# NAD-ME1 – NAD-dependent malic enzyme 1, mitochondrial, Arabidopsis thaliana

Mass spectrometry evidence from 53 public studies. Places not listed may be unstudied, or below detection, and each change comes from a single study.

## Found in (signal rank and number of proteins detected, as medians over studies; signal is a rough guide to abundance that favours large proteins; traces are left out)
- leaf epidermis (Arabidopsis thaliana with Fusarium graminearum) [#470 of 3600 (1 study)]
- leaf epidermis [#530 of 3700 (1 study)]
- cultured cells [#740 of 5100 (2 studies, 720 to 750)]
- embryo [#460 of 1900 (1 study)]
- leaf trichomes [#380 of 940 (1 study)]
- root [#1300 of 5700 (6 studies, 1100 to 1700)]
- leaf [#960 of 3000 (9 studies, middle half 810 to 1300)]
- seedling [#1200 of 4300 (17 studies, middle half 940 to 1600)]
- whole plant [#1500 of 4600 (5 studies, 800 to 3200)]
- seedling (Arabidopsis thaliana with Actinacidiphila cocklensis) [#1100 of 2400 (1 study)]
- seedling (Arabidopsis thaliana with Actinacidiphila bryophytorum) [#1100 of 2400 (1 study)]
- shoot [#1600 of 4400 (5 studies, 1300 to 2000)]
- rosette [#1700 of 3800 (3 studies, 980 to 2500)]
- cell suspension culture [#2500 of 4800 (1 study)]
- seed [#4600 of 7800 (1 study)]

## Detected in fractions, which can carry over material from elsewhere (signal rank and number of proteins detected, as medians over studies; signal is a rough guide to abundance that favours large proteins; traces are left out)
- hypocotyl, cytosol [#330 of 2900 (1 study)]
- chloroplasts [#840 of 3700 (1 study)]
- cell suspension culture, soluble fraction [#1700 of 6000 (1 study)]

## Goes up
- rosette leaves of hydroponically grown Arabidopsis thaliana Col-0 plants | iron deficiency vs control | 1.6x (n=4)
- leaves of 28-day-old Arabidopsis thaliana plants | pNHP1 line vs wild type | 4.9x (n=3)
- leaves of 28-day-old Arabidopsis thaliana plants | pNHP2 line vs wild type | 4.4x (n=3)
- 3-day-old Arabidopsis thaliana seedlings | bpg2 mutant with heterozygous uS10c deletion vs wild type | 1.7x (n=3)
- 6-day-old Arabidopsis thaliana gun1-102 mutant seedlings | lincomycin vs untreated, in gun1-102 mutant | 1.9x (n=3)
- 8-day-old dark-grown seedlings of Arabidopsis thaliana | lon1-1 mutant vs wild type Col-0 | 1.8x (n=3)
- whole Arabidopsis thaliana plants | var1-1 mutant vs wild type, under cold stress at 12 °C | 1.9x (n=3)
- Arabidopsis thaliana Col-0 plants | nitrogen starvation vs control with nitrogen | 1.5x (n=4)
- Arabidopsis thaliana plants | nitrogen starvation vs control with nitrogen, in atg7 knockout | 1.6x (n=4)

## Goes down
- leaves of 5-week-old Arabidopsis thaliana Col-0 plants | 8 h high light vs normal light | 1.5x (n=4)
- seeds of Arabidopsis thaliana accession Cvi-0 vs seeds of Arabidopsis thaliana accession Col-0 | Cvi-0 vs Col-0, imbibed seeds, monosomal fraction | 2.5x (n=3)

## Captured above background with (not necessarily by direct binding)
- streptavidin pull-downs of mitochondria from Arabidopsis thaliana root cell cultures | MTF BirA mitochondrial pull-down vs wild-type control pull-down | 2.7x (n=3)
- mRACE affinity purifications from Arabidopsis thaliana root cultures | mRACE pull-down of MTF-labelled mitochondria vs wild-type negative control, root cultures | 2.6x (n=3)
- mRACE affinity purifications from seedlings of Arabidopsis thaliana | mRACE pull-down of MTF-labelled mitochondria vs wild-type negative control, seedlings | 5x (n=4)
- streptavidin pull-downs of biotinylated proteins from Arabidopsis thaliana seedlings | Turbo-FMT pull-down vs Turbo-YFP pull-down | 23x (n=3)